**ARMCX3, Armadillo repeat containing X-linked 3 in Equus caballus [F6TMP3]**

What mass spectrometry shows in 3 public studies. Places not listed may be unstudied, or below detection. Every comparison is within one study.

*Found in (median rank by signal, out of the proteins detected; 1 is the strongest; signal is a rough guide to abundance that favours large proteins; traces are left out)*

myofibroblasts [#1300 of 3200 (1 study)]
superficial digital flexor tendon [#2500 of 4600 (1 study)]
common digital extensor tendon [#2600 of 3800 (1 study)]
deep digital flexor tendon [#2600 of 3900 (1 study)]
left atrium [#3100 of 4500 (1 study)]